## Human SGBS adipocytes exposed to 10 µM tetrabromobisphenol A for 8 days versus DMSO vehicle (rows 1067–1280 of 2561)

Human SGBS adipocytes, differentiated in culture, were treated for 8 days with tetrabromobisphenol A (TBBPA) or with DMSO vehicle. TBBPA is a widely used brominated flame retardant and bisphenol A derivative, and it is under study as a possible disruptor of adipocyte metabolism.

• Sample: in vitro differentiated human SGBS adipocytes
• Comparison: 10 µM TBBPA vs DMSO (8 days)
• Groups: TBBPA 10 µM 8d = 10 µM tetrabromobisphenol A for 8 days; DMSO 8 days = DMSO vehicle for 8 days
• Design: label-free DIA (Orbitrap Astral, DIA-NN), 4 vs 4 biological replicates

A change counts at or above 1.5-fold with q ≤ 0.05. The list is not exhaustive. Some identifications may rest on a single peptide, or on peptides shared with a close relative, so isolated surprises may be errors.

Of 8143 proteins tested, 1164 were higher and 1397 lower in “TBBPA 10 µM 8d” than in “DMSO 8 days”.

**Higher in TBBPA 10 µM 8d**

| gene name | protein id | protein | fold change | replicates agreeing |
| --- | --- | --- | --- | --- |
| RNF113A | O15541 | E3 ubiquitin-protein ligase RNF113A | 2× | 4/4 |
| SLC2A1 | P11166 | Solute carrier family 2, facilitated glucose transporter member 1 | 2× | 4/4 |
| IMMP2L | Q96T52 | Mitochondrial inner membrane protease subunit 2 | 2× | 4/4 |
| FBXO27 | Q8NI29 | F-box only protein 27 | 2× | 4/4 |
| GRPEL2 | Q8TAA5 | GrpE protein homolog 2, mitochondrial | 2× | 4/4 |
| NDUFA4L2 | Q9NRX3 | NADH dehydrogenase [ubiquinone] 1 alpha subcomplex subunit 4-like 2 | 2× | 4/4 |
| LAMP1 | P11279 | Lysosome-associated membrane glycoprotein 1 | 2× | 4/4 |
| SLC50A1 | Q9BRV3 | Sugar transporter SWEET1 | 2× | 4/4 |
| TTC39B | Q5VTQ0 | Tetratricopeptide repeat protein 39B | 2× | 4/4 |
| ZFP36L1 | Q07352 | mRNA decay activator protein ZFP36L1 | 2× | 4/4 |
| MAX | P61244 | Protein max | 2× | 3/3 |
| DHDDS | Q86SQ9 | Dehydrodolichyl diphosphate synthase complex subunit DHDDS | 2× | 4/4 |
| IMP3 | Q9NV31 | U3 small nucleolar ribonucleoprotein protein IMP3 | 2× | 4/4 |
| THYN1 | Q9P016 | Thymocyte nuclear protein 1 | 2× | 4/4 |
| XYLT1 | Q86Y38 | Xylosyltransferase 1 | 2× | 4/4 |
| TMEM38B | Q9NVV0 | Trimeric intracellular cation channel type B | 2× | 4/4 |
| SFXN2 | Q96NB2 | Sideroflexin-2 | 2× | 4/4 |
| BSDC1 | Q9NW68 | BSD domain-containing protein 1 | 2× | 4/4 |
| WTAP | Q15007 | Pre-mRNA-splicing regulator WTAP | 2× | 4/4 |
| GORAB | Q5T7V8 | RAB6-interacting golgin | 2× | 4/4 |
| ASXL2 | Q76L83 | Putative Polycomb group protein ASXL2 | 2× | 3/3 |
| MBNL2 | Q5VZF2 | Muscleblind-like protein 2 | 2× | 4/4 |
| H2AZ2/H2AZ1 | Q71UI9 | Histone H2A.V | 2× | 4/4 |
| WNT5B | Q9H1J7 | Protein Wnt-5b | 2× | 4/4 |
| PFDN5 | Q99471 | Prefoldin subunit 5 | 2× | 4/4 |
| GPATCH4 | Q5T3I0 | G patch domain-containing protein 4 | 2× | 4/4 |
| TBC1D2 | Q9BYX2 | TBC1 domain family member 2A | 2× | 4/4 |
| TMCO1 | Q9UM00 | Calcium load-activated calcium channel | 2× | 4/4 |
| SLC35B1 | P78383 | Solute carrier family 35 member B1 | 2× | 4/4 |
| C5orf22 | Q49AR2 | UPF0489 protein C5orf22 | 2× | 2/2 |
| MARVELD1 | Q9BSK0 | MARVEL domain-containing protein 1 | 2× | 4/4 |
| TMED10 | P49755 | Transmembrane emp24 domain-containing protein 10 | 2× | 4/4 |
| ITM2B | Q9Y287 | Integral membrane protein 2B | 2× | 4/4 |
| CLTA | P09496 | Clathrin light chain A | 1.9× | 4/4 |
| AGGF1 | Q8N302 | Angiogenic factor with G patch and FHA domains 1 | 1.9× | 4/4 |
| ALPK2 | Q86TB3 | Alpha-protein kinase 2 | 1.9× | 4/4 |
| SDCBP2 | Q9H190 | Syntenin-2 | 1.9× | 4/4 |
| WNT5A | P41221 | Protein Wnt-5a | 1.9× | 4/4 |
| MME | P08473 | Neprilysin | 1.9× | 4/4 |
| NCBP3 | Q53F19 | Nuclear cap-binding protein subunit 3 | 1.9× | 4/4 |
| NDUFB8 | O95169 | NADH dehydrogenase [ubiquinone] 1 beta subcomplex subunit 8, mitochondrial | 1.9× | 4/4 |
| TMED5 | Q9Y3A6 | Transmembrane emp24 domain-containing protein 5 | 1.9× | 4/4 |
| NFU1 | Q9UMS0 | NFU1 iron-sulfur cluster scaffold homolog, mitochondrial | 1.9× | 4/4 |
| MEN1 | O00255 | Menin | 1.9× | 4/4 |
| MCUR1 | Q96AQ8 | Mitochondrial calcium uniporter regulator 1 | 1.9× | 4/4 |
| FLVCR2 | Q9UPI3 | Choline/ethanolamine transporter FLVCR2 | 1.9× | 4/4 |
| PCYOX1L | Q8NBM8 | Prenylcysteine oxidase 1-like | 1.9× | 4/4 |
| ATP5IF1 | Q9UII2 | ATPase inhibitor, mitochondrial | 1.9× | 4/4 |
| PRKD3 | O94806 | Serine/threonine-protein kinase D3 | 1.9× | 4/4 |
| CASP4 | P49662 | Caspase-4 | 1.9× | 4/4 |
| FAM114A1 | Q8IWE2 | Protein NOXP20 | 1.9× | 4/4 |
| SLC30A7 | Q8NEW0 | Zinc transporter 7 | 1.9× | 4/4 |
| FAP | Q12884 | Prolyl endopeptidase FAP | 1.9× | 4/4 |
| RIOX2 | Q8IUF8 | Ribosomal oxygenase 2 | 1.9× | 4/4 |
| RHOJ | Q9H4E5 | Rho-related GTP-binding protein RhoJ | 1.9× | 2/2 |
| CD47 | Q08722 | Leukocyte surface antigen CD47 | 1.9× | 4/4 |
| YBX2 | Q9Y2T7 | Y-box-binding protein 2 | 1.9× | 4/4 |
| TSPO | P30536 | Translocator protein | 1.9× | 4/4 |
| SSR1 | P43307 | Translocon-associated protein subunit alpha | 1.9× | 4/4 |
| PPIB | P23284 | Peptidyl-prolyl cis-trans isomerase B | 1.9× | 4/4 |
| SEC61A2 | Q9H9S3 | Protein transport protein Sec61 subunit alpha isoform 2 | 1.9× | 4/4 |
| COG1 | Q8WTW3 | Conserved oligomeric Golgi complex subunit 1 | 1.9× | 4/4 |
| COG2 | Q14746 | Conserved oligomeric Golgi complex subunit 2 | 1.9× | 4/4 |
| SPTLC2 | O15270 | Serine palmitoyltransferase 2 | 1.9× | 4/4 |
| THBS1 | P07996 | Thrombospondin-1 | 1.9× | 4/4 |
| DDRGK1 | Q96HY6 | DDRGK domain-containing protein 1 | 1.9× | 4/4 |
| XPOT | O43592 | Exportin-T | 1.9× | 4/4 |
| RNASET2 | O00584 | Ribonuclease T2 | 1.9× | 4/4 |
| SGSH | P51688 | N-sulphoglucosamine sulphohydrolase | 1.9× | 4/4 |
| ATP5MF | P56134 | ATP synthase F(0) complex subunit f, mitochondrial | 1.9× | 4/4 |
| SERF2 | P84101 | Small EDRK-rich factor 2 | 1.9× | 4/4 |
| ADGRE5 | P48960 | Adhesion G protein-coupled receptor E5 | 1.9× | 4/4 |
| IFNGR1 | P15260 | Interferon gamma receptor 1 | 1.9× | 4/4 |
| AGT | P01019 | Angiotensinogen | 1.9× | 4/4 |
| SYNJ2 | O15056 | Synaptojanin-2 | 1.9× | 4/4 |
| NDUFAF2 | Q8N183 | NADH dehydrogenase [ubiquinone] 1 alpha subcomplex assembly factor 2 | 1.9× | 4/4 |
| TMEM123 | Q8N131 | Porimin | 1.9× | 4/4 |
| H2AC21 | Q8IUE6 | Histone H2A type 2-B | 1.9× | 4/4 |
| CD44 | P16070 | CD44 antigen | 1.9× | 4/4 |
| FHL2 | Q14192 | Four and a half LIM domains protein 2 | 1.9× | 4/4 |
| REXO2 | Q9Y3B8 | Oligoribonuclease, mitochondrial | 1.9× | 4/4 |
| NOL7 | Q9UMY1 | U3 small nucleolar RNA-associated protein NOL7 | 1.9× | 4/4 |
| RDH5 | Q92781 | Retinol dehydrogenase 5 | 1.9× | 4/4 |
| TMEM160 | Q9NX00 | Transmembrane protein 160 | 1.9× | 4/4 |
| SART3 | Q15020 | Spliceosome associated factor 3, U4/U6 recycling protein | 1.9× | 4/4 |
| DST | Q03001 | Dystonin | 1.9× | 4/4 |
| STX6 | O43752 | Syntaxin-6 | 1.9× | 4/4 |
| OGFOD1 | Q8N543 | Prolyl 3-hydroxylase OGFOD1 | 1.9× | 4/4 |
| YIPF1 | Q9Y548 | Protein YIPF1 | 1.9× | 4/4 |
| LAMP2 | P13473 | Lysosome-associated membrane glycoprotein 2 | 1.9× | 4/4 |
| LSM3 | P62310 | U6 snRNA-associated Sm-like protein LSm3 | 1.9× | 4/4 |
| DHRS13 | Q6UX07 | Dehydrogenase/reductase SDR family member 13 | 1.9× | 4/4 |
| RBMX | P38159 | RNA-binding motif protein, X chromosome | 1.9× | 4/4 |
| RPLP2 | P05387 | Large ribosomal subunit protein P2 | 1.9× | 4/4 |
| UTP25 | Q68CQ4 | U3 small nucleolar RNA-associated protein 25 homolog | 1.9× | 4/4 |
| SLC35B3 | Q9H1N7 | Adenosine 3'-phospho 5'-phosphosulfate transporter 2 | 1.9× | 4/4 |
| SLFN11 | Q7Z7L1 | Schlafen family member 11 | 1.9× | 4/4 |
| EDIL3 | O43854 | EGF-like repeat and discoidin I-like domain-containing protein 3 | 1.9× | 4/4 |
| KRT19 | P08727 | Keratin, type I cytoskeletal 19 | 1.9× | 4/4 |
| TIMM8B | Q9Y5J9 | Mitochondrial import inner membrane translocase subunit Tim8 B | 1.9× | 4/4 |
| UBIAD1 | Q9Y5Z9 | UbiA prenyltransferase domain-containing protein 1 | 1.9× | 4/4 |
| ENO2 | P09104 | Gamma-enolase | 1.9× | 4/4 |
| MEAK7 | Q6P9B6 | MTOR-associated protein MEAK7 | 1.9× | 4/4 |
| CD36 | P16671 | Platelet glycoprotein 4 | 1.9× | 4/4 |
| ZNRD2 | O60232 | Protein ZNRD2 | 1.9× | 4/4 |
| SCRN1 | Q12765 | Secernin-1 | 1.9× | 4/4 |
| SYF2 | O95926 | Pre-mRNA-splicing factor SYF2 | 1.9× | 3/3 |

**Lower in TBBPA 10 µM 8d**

| symbol | accession | name | fold change | replicates agreeing |
| --- | --- | --- | --- | --- |
| FBXO9 | Q9UK97 | F-box only protein 9 | 2.2× | 4/4 |
| CCND1 | P24385 | G1/S-specific cyclin-D1 | 2.2× | 4/4 |
| NECTIN1 | Q15223 | Nectin-1 | 2.2× | 4/4 |
| ERF | P50548 | ETS domain-containing transcription factor ERF | 2.2× | 4/4 |
| PLOD1 | Q02809 | Procollagen-lysine,2-oxoglutarate 5-dioxygenase 1 | 2.2× | 4/4 |
| COLEC12 | Q5KU26 | Collectin-12 | 2.2× | 2/2 |
| ACACA | Q13085 | Acetyl-CoA carboxylase 1 | 2.2× | 4/4 |
| GADD45GIP1 | Q8TAE8 | Large ribosomal subunit protein mL64 | 2.2× | 4/4 |
| P2RX6 | O15547 | P2X purinoceptor 6 | 2.2× | 3/3 |
| ABCA8 | O94911 | ABC-type organic anion transporter ABCA8 | 2.2× | 4/4 |
| CA4 | P22748 | Carbonic anhydrase 4 | 2.2× | 4/4 |
| FAT1 | Q14517 | Protocadherin Fat 1 | 2.2× | 4/4 |
| TESK1 | Q15569 | Dual specificity testis-specific protein kinase 1 | 2.2× | 2/2 |
| DMWD | Q09019 | Dystrophia myotonica WD repeat-containing protein | 2.2× | 2/2 |
| GLYCTK | Q8IVS8 | Glycerate kinase | 2.2× | 4/4 |
| MSMO1 | Q15800 | Methylsterol monooxygenase 1 | 2.2× | 4/4 |
| RHOBTB3 | O94955 | Rho-related BTB domain-containing protein 3 | 2.2× | 4/4 |
| CCDC127 | Q96BQ5 | Coiled-coil domain-containing protein 127 | 2.2× | 4/4 |
| DENND5A | Q6IQ26 | DENN domain-containing protein 5A | 2.2× | 4/4 |
| TMEM248 | Q9NWD8 | Transmembrane protein 248 | 2.2× | 2/2 |
| LRRC8A | Q8IWT6 | Volume-regulated anion channel subunit LRRC8A | 2.2× | 4/4 |
| GSK3B | P49841 | Glycogen synthase kinase-3 beta | 2.2× | 4/4 |
| MRPL22 | Q9NWU5 | Large ribosomal subunit protein uL22m | 2.2× | 4/4 |
| SORBS1 | Q9BX66 | Sorbin and SH3 domain-containing protein 1 | 2.2× | 4/4 |
| MMP15 | P51511 | Matrix metalloproteinase-15 | 2.2× | 4/4 |
| NID1 | P14543 | Nidogen-1 | 2.2× | 4/4 |
| EARS2 | Q5JPH6 | Nondiscriminating glutamyl-tRNA synthetase EARS2, mitochondrial | 2.2× | 4/4 |
| LRP1B | Q9NZR2 | Low-density lipoprotein receptor-related protein 1B | 2.2× | 4/4 |
| TTPAL | Q9BTX7 | Alpha-tocopherol transfer protein-like | 2.2× | 4/4 |
| ERP44 | Q9BS26 | Endoplasmic reticulum resident protein 44 | 2.2× | 4/4 |
| ULBP3 | Q9BZM4 | UL16-binding protein 3 | 2.2× | 3/3 |
| MIB2 | Q96AX9 | E3 ubiquitin-protein ligase MIB2 | 2.2× | 4/4 |
| CBX8 | Q9HC52 | Chromobox protein homolog 8 | 2.2× | 4/4 |
| CCDC134 | Q9H6E4 | Coiled-coil domain-containing protein 134 | 2.2× | 4/4 |
| MRPL51 | Q4U2R6 | Large ribosomal subunit protein mL51 | 2.2× | 4/4 |
| NDN | Q99608 | Necdin | 2.2× | 4/4 |
| UBAP2 | Q5T6F2 | Ubiquitin-associated protein 2 | 2.2× | 4/4 |
| COA8 | Q96IL0 | Cytochrome c oxidase assembly factor 8 | 2.2× | 2/2 |
| MAN1A2 | O60476 | Mannosyl-oligosaccharide 1,2-alpha-mannosidase IB | 2.2× | 4/4 |
| NFIA | Q12857 | Nuclear factor 1 A-type | 2.2× | 4/4 |
| SOS1 | Q07889 | Son of sevenless homolog 1 | 2.2× | 4/4 |
| SMG5 | Q9UPR3 | Nonsense-mediated mRNA decay factor SMG5 | 2.2× | 4/4 |
| RNFT1 | Q5M7Z0 | E3 ubiquitin-protein ligase RNFT1 | 2.2× | 2/2 |
| MRPL48 | Q96GC5 | Large ribosomal subunit protein mL48 | 2.2× | 4/4 |
| MRPS14 | O60783 | Small ribosomal subunit protein uS14m | 2.2× | 4/4 |
| PRKAB2 | O43741 | 5'-AMP-activated protein kinase subunit beta-2 | 2.1× | 4/4 |
| GSE1 | Q14687 | Genetic suppressor element 1 | 2.1× | 3/3 |
| RPAP1 | Q9BWH6 | RNA polymerase II-associated protein 1 | 2.1× | 4/4 |
| MRPS24 | Q96EL2 | Small ribosomal subunit protein uS3m | 2.1× | 4/4 |
| ATF7IP | Q6VMQ6 | Activating transcription factor 7-interacting protein 1 | 2.1× | 4/4 |
| NATD1 | Q8N6N6 | Protein NATD1 | 2.1× | 4/4 |
| REEP3 | Q6NUK4 | Receptor expression-enhancing protein 3 | 2.1× | 4/4 |
| NACC1 | Q96RE7 | Nucleus accumbens-associated protein 1 | 2.1× | 4/4 |
| EPS15L1 | Q9UBC2 | Epidermal growth factor receptor substrate 15-like 1 | 2.1× | 4/4 |
| CRADD | P78560 | Death domain-containing protein CRADD | 2.1× | 4/4 |
| ACSS2 | Q9NR19 | Acetyl-coenzyme A synthetase, cytoplasmic | 2.1× | 4/4 |
| ERBB2 | P04626 | Receptor tyrosine-protein kinase erbB-2 | 2.1× | 4/4 |
| TYSND1 | Q2T9J0 | Peroxisomal leader peptide-processing protease | 2.1× | 4/4 |
| SNX3 | O60493 | Sorting nexin-3 | 2.1× | 4/4 |
| ACSL4 | O60488 | Long-chain-fatty-acid--CoA ligase 4 | 2.1× | 4/4 |
| DOP1B | Q9Y3R5 | Protein DOP1B | 2.1× | 4/4 |
| PHKB | Q93100 | Phosphorylase b kinase regulatory subunit beta | 2.1× | 4/4 |
| FASTK | Q14296 | Fas-activated serine/threonine kinase | 2.1× | 4/4 |
| MBD3 | O95983 | Methyl-CpG-binding domain protein 3 | 2.1× | 2/2 |
| TGFBR3 | Q03167 | Transforming growth factor beta receptor type 3 | 2.1× | 4/4 |
| ATRX | P46100 | Transcriptional regulator ATRX | 2.1× | 4/4 |
| RELL1 | Q8IUW5 | RELT-like protein 1 | 2.1× | 4/4 |
| MILR1 | Q7Z6M3 | Allergin-1 | 2.1× | 4/4 |
| TMEM259 | Q4ZIN3 | Membralin | 2.1× | 4/4 |
| LRSAM1 | Q6UWE0 | E3 ubiquitin-protein ligase LRSAM1 | 2.1× | 4/4 |
| HSPA2 | P54652 | Heat shock-related 70 kDa protein 2 | 2.1× | 4/4 |
| FBXW11 | Q9UKB1 | F-box/WD repeat-containing protein 11 | 2.1× | 4/4 |
| ANKRD40 | Q6AI12 | Ankyrin repeat domain-containing protein 40 | 2.1× | 4/4 |
| POLM | Q9NP87 | DNA-directed DNA/RNA polymerase mu | 2.1× | 2/2 |
| PI4KB | Q9UBF8 | Phosphatidylinositol 4-kinase beta | 2.1× | 4/4 |
| FLVCR1 | Q9Y5Y0 | Choline/ethanolamine transporter FLVCR1 | 2.1× | 4/4 |
| MGAT4B | Q9UQ53 | Alpha-1,3-mannosyl-glycoprotein 4-beta-N-acetylglucosaminyltransferase B | 2.1× | 4/4 |
| DNAJC14 | Q6Y2X3 | DnaJ homolog subfamily C member 14 | 2.1× | 4/4 |
| TST | Q16762 | Thiosulfate sulfurtransferase | 2.1× | 4/4 |
| BCL9L | Q86UU0 | B-cell CLL/lymphoma 9-like protein | 2.1× | 4/4 |
| COL16A1 | Q07092 | Collagen alpha-1(XVI) chain | 2.1× | 4/4 |
| MVD | P53602 | Diphosphomevalonate decarboxylase | 2.1× | 4/4 |
| GDPGP1 | Q6ZNW5 | GDP-D-glucose phosphorylase 1 | 2.1× | 4/4 |
| LUZP1 | Q86V48 | Leucine zipper protein 1 | 2.1× | 4/4 |
| CHST14 | Q8NCH0 | Carbohydrate sulfotransferase 14 | 2.1× | 4/4 |
| UBE2A | P49459 | Ubiquitin-conjugating enzyme E2 A | 2.1× | 4/4 |
| C1GALT1 | Q9NS00 | Glycoprotein-N-acetylgalactosamine 3-beta-galactosyltransferase 1 | 2.1× | 4/4 |
| UBAP1 | Q9NZ09 | Ubiquitin-associated protein 1 | 2.1× | 4/4 |
| MTRF1 | O75570 | Peptide chain release factor 1, mitochondrial | 2.1× | 4/4 |
| P4HTM | Q9NXG6 | Transmembrane prolyl 4-hydroxylase | 2.1× | 2/2 |
| FAIM | Q9NVQ4 | Fas apoptotic inhibitory molecule 1 | 2.1× | 4/4 |
| DNAJB11 | Q9UBS4 | DnaJ homolog subfamily B member 11 | 2.1× | 4/4 |
| CLPTM1L | Q96KA5 | Lipid scramblase CLPTM1L | 2.1× | 4/4 |
| REPIN1 | Q9BWE0 | DNA-binding protein REPIN1 | 2.1× | 2/2 |
| ESS2 | Q96DF8 | Splicing factor ESS-2 homolog | 2.1× | 4/4 |
| COL12A1 | Q99715 | Collagen alpha-1(XII) chain | 2.1× | 4/4 |
| SDC4 | P31431 | Syndecan-4 | 2.1× | 4/4 |
| MRPL40 | Q9NQ50 | Large ribosomal subunit protein mL40 | 2.1× | 4/4 |
| MRPL55 | Q7Z7F7 | Large ribosomal subunit protein mL55 | 2.1× | 4/4 |
| SCAPER | Q9BY12 | S phase cyclin A-associated protein in the endoplasmic reticulum | 2.1× | 4/4 |
| MRAP | Q8TCY5 | Melanocortin-2 receptor accessory protein | 2.1× | 4/4 |
| LGMN | Q99538 | Legumain | 2.1× | 4/4 |
| RHBDF2 | Q6PJF5 | Inactive rhomboid protein 2 | 2.1× | 3/3 |
| TSFM | P43897 | Elongation factor Ts, mitochondrial | 2.1× | 4/4 |
| SMAP2 | Q8WU79 | Stromal membrane-associated protein 2 | 2.1× | 4/4 |
| SFRP1 | Q8N474 | Secreted frizzled-related protein 1 | 2.1× | 2/2 |
| ZDHHC8 | Q9ULC8 | Palmitoyltransferase ZDHHC8 | 2.1× | 3/3 |